# Ighv1-31 Immunoglobulin heavy variable 1-31, Mus musculus

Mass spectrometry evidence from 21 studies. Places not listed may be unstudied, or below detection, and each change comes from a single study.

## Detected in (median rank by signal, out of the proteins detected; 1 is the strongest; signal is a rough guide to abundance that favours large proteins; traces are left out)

* peritoneal fluid	rank 37 of 160 (1 study)
* bloodstream-form parasites (Trypanosoma brucei brucei with Mus musculus)	rank 220 of 5300 (1 study)
* aortic arch	rank 140 of 390 (1 study)
* colonic mucus	rank 320 of 1500 (1 study)
* ileum (Mus musculus with Schistosoma mansoni)	rank 440 of 1100 (1 study)
* ileum	rank 500 of 1100 (1 study)
* back skin dermis	rank 670 of 1900 (1 study)
* rectus femoris muscle	rank 890 of 2700 (1 study)
* soleus muscle	rank 1200 of 3900 (2 studies, 1100 to 1200)
* ear dermis	rank 850 of 2000 (1 study)
* testis	rank 2700 of 5400 (2 studies, 1900 to 3600)
* midbrain	rank 2900 of 5100 (1 study)
* CD8+ T cells	rank 3600 of 7700 (1 study)
* intestinal crypts	rank 2700 of 4100 (1 study)
* kidney	rank 5400 of 11000 (1 study)
* gonadal white adipocytes	rank 4700 of 7600 (1 study)

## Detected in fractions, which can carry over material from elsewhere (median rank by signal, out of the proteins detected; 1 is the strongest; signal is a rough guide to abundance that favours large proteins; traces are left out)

* bronchoalveolar lavage fluid, extracellular vesicles	rank 39 of 220 (1 study)
* tail tendon, soluble fraction	rank 750 of 2600 (1 study)

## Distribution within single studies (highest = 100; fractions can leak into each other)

* liver 100, kidney 84, brain 23

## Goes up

* blood plasma of C57BL/6 (Black) mice; 12 days after Trypanosoma brucei brucei infection vs before infection, in control Black mice: 2.5-fold (n=3)
* blood plasma of haptoglobin-knockout mice; 12 days after Trypanosoma brucei brucei infection vs before infection, in haptoglobin-knockout mice: 7-fold (n=3)
* isolated glomeruli from kidneys of mice; nephrin immunization vs PBS control: 2.7-fold (n=6)

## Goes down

* liver of mice fed a choline-deficient, L-amino acid-defined, high-fat diet; CGI-58 ASO vs control ASO, both on CDAHFD: 2.2-fold (n=6)
* liver tissue of adult male C57BL/6N mice on a chow diet; IMT vs vehicle, both on a chow diet: 2-fold (n=3)
* liver of adult mice; ACE2 knockout vs wild type: 2.7-fold (n=4)

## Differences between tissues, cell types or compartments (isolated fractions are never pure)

* Mus musculus; kidney vs brain: 3.6-fold higher (n=2)
* Mus musculus; liver vs brain: 4.3-fold higher (n=2)